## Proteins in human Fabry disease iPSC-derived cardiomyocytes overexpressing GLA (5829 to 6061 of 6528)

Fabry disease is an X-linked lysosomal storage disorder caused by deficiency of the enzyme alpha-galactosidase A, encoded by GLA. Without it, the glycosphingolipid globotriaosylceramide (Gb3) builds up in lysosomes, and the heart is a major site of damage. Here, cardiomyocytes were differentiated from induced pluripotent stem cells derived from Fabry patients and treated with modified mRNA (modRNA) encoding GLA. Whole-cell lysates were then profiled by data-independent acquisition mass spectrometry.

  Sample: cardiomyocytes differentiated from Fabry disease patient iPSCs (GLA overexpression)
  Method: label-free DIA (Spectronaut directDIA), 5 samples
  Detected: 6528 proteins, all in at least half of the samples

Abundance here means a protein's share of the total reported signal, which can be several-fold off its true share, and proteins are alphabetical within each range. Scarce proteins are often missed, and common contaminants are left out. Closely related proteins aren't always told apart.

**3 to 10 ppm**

| gene | description |
| --- | --- |
| ABL1 | Tyrosine-protein kinase ABL1 |
| ACTR6 | Actin-related protein 6 |
| ADAMTS7 | A disintegrin and metalloproteinase with thrombospondin motifs 7 |
| ADCK5 | Uncharacterized aarF domain-containing protein kinase 5 |
| ADPRH | ADP-ribosylhydrolase ARH1 |
| AGPAT5 | 1-acyl-sn-glycerol-3-phosphate acyltransferase epsilon |
| AIF1L | Allograft inflammatory factor 1-like |
| AKAP5 | A-kinase anchor protein 5 |
| ANGPTL6 | Angiopoietin-related protein 6 |
| ANOS1 | Anosmin-1 |
| ARHGAP12 | Rho GTPase-activating protein 12 |
| ARRDC1 | Arrestin domain-containing protein 1 |
| ARSK | Arylsulfatase K |
| ASB3 | Ankyrin repeat and SOCS box protein 3 |
| ATG2B | Autophagy-related protein 2 homolog B |
| ATXN1 | Ataxin-1 |
| BEND3 | BEN domain-containing protein 3 |
| BLTP3A | Bridge-like lipid transfer protein family member 3A |
| C2orf49 | Ashwin |
| CA3 | Carbonic anhydrase 3 |
| CACNA1C | Voltage-dependent L-type calcium channel subunit alpha-1C |
| CAMK1 | Calcium/calmodulin-dependent protein kinase type 1 |
| CAMKK2 | Calcium/calmodulin-dependent protein kinase kinase 2 |
| CASZ1 | Zinc finger protein castor homolog 1 |
| CCDC3 | Coiled-coil domain-containing protein 3 |
| CD55 | Complement decay-accelerating factor |
| CEP41 | Centrosomal protein of 41 kDa |
| CES2 | Cocaine esterase |
| CGN | Cingulin |
| CHD1 | Chromodomain-helicase-DNA-binding protein 1 |
| CHD7 | Chromodomain-helicase-DNA-binding protein 7 |
| CHD8 | Chromodomain-helicase-DNA-binding protein 8 |
| CLCN5 | H(+)/Cl(-) exchange transporter 5 |
| CMSS1 | Protein CMSS1 |
| CTDSPL2 | CTD small phosphatase-like protein 2 |
| CUTC | Copper homeostasis protein cutC homolog |
| DACT3 | Dapper homolog 3 |
| DAGLB | Diacylglycerol lipase-beta |
| DCAF1 | DDB1- and CUL4-associated factor 1 |
| DCAF11 | DDB1- and CUL4-associated factor 11 |
| DDX10 | Probable ATP-dependent RNA helicase DDX10 |
| DDX24 | ATP-dependent RNA helicase DDX24 |
| DENND6A | Protein DENND6A |
| DEPDC5 | GATOR1 complex protein DEPDC5 |
| DHX32 | Putative pre-mRNA-splicing factor ATP-dependent RNA helicase DHX32 |
| DHX37 | Probable ATP-dependent RNA helicase DHX37 |
| DIP2A | Disco-interacting protein 2 homolog A |
| DMXL1 | DmX-like protein 1 |
| DNM1 | Dynamin-1 |
| DOCK9 | Dedicator of cytokinesis protein 9 |
| DPH6 | Diphthine--ammonia ligase |
| DRAM2 | DNA damage-regulated autophagy modulator protein 2 |
| ECD | Protein ecdysoneless homolog |
| ECM2 | Extracellular matrix protein 2 |
| EPS8L1 | Epidermal growth factor receptor kinase substrate 8-like protein 1 |
| ERVH48-1 | Suppressyn |
| F3 | Tissue factor |
| FAM83G | Protein FAM83G |
| FAM8A1 | Protein FAM8A1 |
| FBXO30 | F-box only protein 30 |
| FCHSD1 | F-BAR and double SH3 domains protein 1 |
| FERMT3 | Fermitin family homolog 3 |
| FERRY3 | Ferry endosomal RAB5 effector complex subunit 3 |
| FGD6 | FYVE, RhoGEF and PH domain-containing protein 6 |
| FHOD3 | FH1/FH2 domain-containing protein 3 |
| FKBP15 | FK506-binding protein 15 |
| FOXO1 | Forkhead box protein O1 |
| GCC2 | GRIP and coiled-coil domain-containing protein 2 |
| GFER | FAD-linked sulfhydryl oxidase ALR |
| GJC1 | Gap junction gamma-1 protein |
| GLUD2 | Glutamate dehydrogenase 2, mitochondrial |
| GPATCH8 | G patch domain-containing protein 8 |
| GRID1 | Glutamate receptor ionotropic, delta-1 |
| GSTCD | Glutathione S-transferase C-terminal domain-containing protein |
| HAUS7 | HAUS augmin-like complex subunit 7 |
| HEATR5B | HEAT repeat-containing protein 5B |
| HERC1 | Probable E3 ubiquitin-protein ligase HERC1 |
| HERPUD1 | Homocysteine-responsive endoplasmic reticulum-resident ubiquitin-like domain member 1 protein |
| IGFBP2 | Insulin-like growth factor-binding protein 2 |
| INHBA | Inhibin beta A chain |
| IQCJ-SCHIP1/SCHIP1 | IQCJ-SCHIP1 readthrough transcript protein |
| IQGAP3 | Ras GTPase-activating-like protein IQGAP3 |
| IRS1 | Insulin receptor substrate 1 |
| ISY1 | Pre-mRNA-splicing factor ISY1 homolog |
| JPH1 | Junctophilin-1 |
| KALRN | Kalirin |
| KCTD17 | BTB/POZ domain-containing protein KCTD17 |
| KCTD9 | BTB/POZ domain-containing protein KCTD9 |
| KDM5C/KDM5D | Lysine-specific demethylase 5C |
| KIF11 | Kinesin-like protein KIF11 |
| KIF22 | Kinesin-like protein KIF22 |
| KLHDC4 | Kelch domain-containing protein 4 |
| KLHDC8B | Kelch domain-containing protein 8B |
| L1TD1 | LINE-1 type transposase domain-containing protein 1 |
| LARP6 | La-related protein 6 |
| LENG8 | Leukocyte receptor cluster member 8 |
| LETMD1 | LETM1 domain-containing protein 1 |
| LIN7A | Protein lin-7 homolog A |
| LPCAT4 | Lysophospholipid acyltransferase LPCAT4 |
| LRRC17 | Leucine-rich repeat-containing protein 17 |
| MAD1L1 | Mitotic spindle assembly checkpoint protein MAD1 |
| MARK1 | Serine/threonine-protein kinase MARK1 |
| MAST2 | Microtubule-associated serine/threonine-protein kinase 2 |
| MCUR1 | Mitochondrial calcium uniporter regulator 1 |
| MED20 | Mediator of RNA polymerase II transcription subunit 20 |
| MED8 | Mediator of RNA polymerase II transcription subunit 8 |
| MED9 | Mediator of RNA polymerase II transcription subunit 9 |
| MFAP4 | Microfibril-associated glycoprotein 4 |
| MGP | Matrix Gla protein |
| MICU2 | Calcium uptake protein 2, mitochondrial |
| MMP19 | Matrix metalloproteinase-19 |
| MSRB2 | Methionine-R-sulfoxide reductase B2, mitochondrial |
| MTCL1 | Microtubule cross-linking factor 1 |
| MTCL2 | Microtubule cross-linking factor 2 |
| MTTP | Microsomal triglyceride transfer protein large subunit |
| MYPN | Myopalladin |
| NCAPG2 | Condensin-2 complex subunit G2 |
| NECTIN3 | Nectin-3 |
| NFIA | Nuclear factor 1 A-type |
| NHSL3 | NHS-like protein 3 |
| NOTCH2 | Neurogenic locus notch homolog protein 2 |
| NSMCE4A | Non-structural maintenance of chromosomes element 4 homolog A |
| NSUN6 | tRNA (cytosine(72)-C(5))-methyltransferase NSUN6 |
| OGN | Mimecan |
| OMA1 | Metalloendopeptidase OMA1, mitochondrial |
| OPHN1 | Oligophrenin-1 |
| ORC2 | Origin recognition complex subunit 2 |
| OSBPL3 | Oxysterol-binding protein-related protein 3 |
| PARD6B | Partitioning defective 6 homolog beta |
| PCF11 | Pre-mRNA cleavage complex 2 protein Pcf11 |
| PEX10 | Peroxisome biogenesis factor 10 |
| PEX13 | Peroxisomal membrane protein PEX13 |
| PGGHG | Protein-glucosylgalactosylhydroxylysine glucosidase |
| PHAF1 | Phagosome assembly factor 1 |
| PIP5K1A | Phosphatidylinositol 4-phosphate 5-kinase type-1 alpha |
| PKP4 | Plakophilin-4 |
| PLCXD3 | PI-PLC X domain-containing protein 3 |
| PLEKHA2 | Pleckstrin homology domain-containing family A member 2 |
| PLXDC1 | Plexin domain-containing protein 1 |
| POLD2 | DNA polymerase delta subunit 2 |
| POLG2 | DNA polymerase subunit gamma-2 |
| POMT2 | Protein O-mannosyl-transferase 2 |
| PPIL4 | Peptidyl-prolyl cis-trans isomerase-like 4 |
| PPP1R11 | E3 ubiquitin-protein ligase PPP1R11 |
| PRADC1 | Protease-associated domain-containing protein 1 |
| PRIM1 | DNA primase small subunit |
| PRKCE | Protein kinase C epsilon type |
| PRPF40B | Pre-mRNA-processing factor 40 homolog B |
| PRR5-ARHGAP8 | PRR5-ARHGAP8 readthrough, PRR5-ARHGAP8 readthrough |
| PTMA | Prothymosin alpha |
| PTPN13 | Tyrosine-protein phosphatase non-receptor type 13 |
| PTPRF | Receptor-type tyrosine-protein phosphatase F |
| PTPRM | Receptor-type tyrosine-protein phosphatase mu |
| RAB22A | Ras-related protein Rab-22A |
| RAD17 | Isoform of O75943, Cell cycle checkpoint protein RAD17 |
| RALGAPA1 | Isoform of Q6GYQ0, Ral GTPase-activating protein subunit alpha-1 |
| RALGPS2 | Ras-specific guanine nucleotide-releasing factor RalGPS2 |
| RELL1 | RELT-like protein 1 |
| RGL1 | Ral guanine nucleotide dissociation stimulator-like 1 |
| RHBDF1 | Inactive rhomboid protein 1 |
| RING1 | E3 ubiquitin-protein ligase RING1 |
| RIOK2 | Serine/threonine-protein kinase RIO2 |
| RIOX2 | Ribosomal oxygenase 2 |
| RMC1 | Regulator of MON1-CCZ1 complex |
| RNASEH1 | Ribonuclease H1 |
| RNFT1 | E3 ubiquitin-protein ligase RNFT1 |
| RWDD2A | RWD domain-containing protein 2A |
| SAC3D1 | SAC3 domain-containing protein 1 |
| SARG | Specifically androgen-regulated gene protein |
| SBF1 | Myotubularin-related protein 5 |
| SBF2 | Myotubularin-related protein 13 |
| SETD1A | Histone-lysine N-methyltransferase SETD1A |
| SGMS1 | Phosphatidylcholine:ceramide cholinephosphotransferase 1 |
| SH2B1 | SH2B adapter protein 1 |
| SH3BP5L | SH3 domain-binding protein 5-like |
| SHARPIN | Sharpin |
| SIN3B | Paired amphipathic helix protein Sin3b |
| SIRT6 | NAD-dependent protein deacylase sirtuin-6 |
| SLC25A26 | Mitochondrial S-adenosylmethionine carrier protein |
| SLC27A1 | Long-chain fatty acid transport protein 1 |
| SLC27A6 | Long-chain fatty acid transport protein 6 |
| SNX14 | Sorting nexin-14 |
| SNX19 | Sorting nexin-19 |
| SPATS2 | Spermatogenesis-associated serine-rich protein 2 |
| STARD13 | StAR-related lipid transfer protein 13 |
| SYF2 | Pre-mRNA-splicing factor SYF2 |
| SYTL5 | Synaptotagmin-like protein 5 |
| TANGO6 | Transport and Golgi organization protein 6 homolog |
| TBC1D1 | TBC1 domain family member 1 |
| TBC1D20 | TBC1 domain family member 20 |
| TCTN3 | Tectonic-3 |
| TERF2 | Telomeric repeat-binding factor 2 |
| TFB2M | Dimethyladenosine transferase 2, mitochondrial |
| TK1 | Thymidine kinase, cytosolic |
| TMEM131 | Transmembrane protein 131 |
| TMEM135 | Transmembrane protein 135 |
| TMEM259 | Membralin |
| TNNI3K | Serine/threonine-protein kinase TNNI3K |
| TOE1 | Target of EGR1 protein 1 |
| TOR3A | Torsin-3A |
| TRAF5 | TNF receptor-associated factor 5 |
| TRIM21 | E3 ubiquitin-protein ligase TRIM21 |
| TRMT11 | tRNA (guanine(10)-N(2))-methyltransferase TRMT11 |
| TRPM4 | Transient receptor potential cation channel subfamily M member 4 |
| TRUB1 | Pseudouridylate synthase TRUB1 |
| TTC28 | Tetratricopeptide repeat protein 28 |
| TTI1 | TELO2-interacting protein 1 homolog |
| TUBE1 | Tubulin epsilon chain |
| TUBGCP6 | Gamma-tubulin complex component 6 |
| TUT7 | Terminal uridylyltransferase 7 |
| UHRF2 | E3 ubiquitin-protein ligase UHRF2 |
| UNC5B | Netrin receptor UNC5B |
| USP34 | Ubiquitin carboxyl-terminal hydrolase 34 |
| UTP20 | Small subunit processome component 20 homolog |
| UTP25 | U3 small nucleolar RNA-associated protein 25 homolog |
| VEZT | Isoform of Q9HBM0, Vezatin |
| WASHC2A | WASH complex subunit 2A |
| WDR35 | WD repeat-containing protein 35 |
| WDR47 | WD repeat-containing protein 47 |
| WIZ | Protein Wiz |
| WNT5A | Protein Wnt-5a |
| WWC2 | Protein WWC2 |
| XYLT2 | Xylosyltransferase 2 |
| YEATS4 | YEATS domain-containing protein 4 |
| ZDHHC20 | Palmitoyltransferase ZDHHC20 |
| ZDHHC21 | Palmitoyltransferase ZDHHC21 |
| ZER1 | Protein zer-1 homolog |
| ZG16B | Pancreatic adenocarcinoma up-regulated factor |
| ZMYND11 | Zinc finger MYND domain-containing protein 11 |
| ZNF22 | Zinc finger protein 22 |
| ZNF281 | Zinc finger protein 281 |
| ZNF462 | Zinc finger protein 462 |
| ZNF512B | Zinc finger protein 512B |